# Proteins co-purifying with HA-tagged Nd9 from Toxoplasma gondii tachyzoites

Toxoplasma gondii releases the contents of its rhoptries, specialized secretory organelles, into host cells during invasion. Rhoptry discharge depends on a rosette of particles in the parasite's apical plasma membrane, and building this rosette requires Non-discharge (Nd) proteins found only in ciliates, dinoflagellates and apicomplexans. Here, HA-tagged Nd9 was immunopurified with anti-HA beads from detergent lysates of tachyzoites grown in human cells. Its co-purifying proteins were compared with the same purification from control parasites.

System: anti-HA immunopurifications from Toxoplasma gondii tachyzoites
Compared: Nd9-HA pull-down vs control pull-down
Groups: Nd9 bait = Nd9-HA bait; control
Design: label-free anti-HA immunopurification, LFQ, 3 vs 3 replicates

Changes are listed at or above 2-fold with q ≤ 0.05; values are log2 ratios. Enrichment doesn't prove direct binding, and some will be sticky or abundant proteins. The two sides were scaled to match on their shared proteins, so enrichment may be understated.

Of 790 proteins tested, 8 were enriched.

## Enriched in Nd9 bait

| Symbol | Accession | Description | Log2 ratio | Consistent replicates | q |
| --- | --- | --- | --- | --- | --- |
| TGME49_249730 | A0A125YLM7 | ARM repeat protein | +13.9 | 3/3 | 8e-05 |
| TGME49_222660 | S8GJQ0 | Leucine rich repeat-containing protein | +12.7 | 3/3 | 8e-05 |
| TGME49_253570 | S8GIY6 | Uncharacterized protein | +11.9 | 3/3 | 8e-05 |
| TGME49_277840 | A0A125YQY6 | Ras family protein | +10.2 | 3/3 | 0.0002 |
| TGME49_260470 | A0A125YJL2 | Heat shock protein DNAJ pfj4, putative | +8.8 | 2/2 | 0.005 |
| TGME49_248640 | S8G9Q5 | Regulator of chromosome condensation (RCC1) repeat-containing protein | +7.2 | 2/2 | 0.02 |

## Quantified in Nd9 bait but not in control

| Symbol | Protein id | Name | Replicates detected |
| --- | --- | --- | --- |
| TGME49_200460 | S8F3X7 | Uncharacterized protein | 3/3 |
| TGME49_260000 | S8F7F6 | LisH domain-containing protein | 3/3 |

The enriched proteins are all from the parasite; besides two uncharacterized proteins, they carry protein–protein interaction or regulatory domains: ARM repeats, leucine-rich repeats, RCC1 repeats and a LisH domain, along with a Ras-family GTPase and a DnaJ co-chaperone. This fits a dedicated complex rather than nonspecific carryover. The very large enrichments arise because these proteins are near background in the control purifications, so they indicate specificity rather than precise amounts.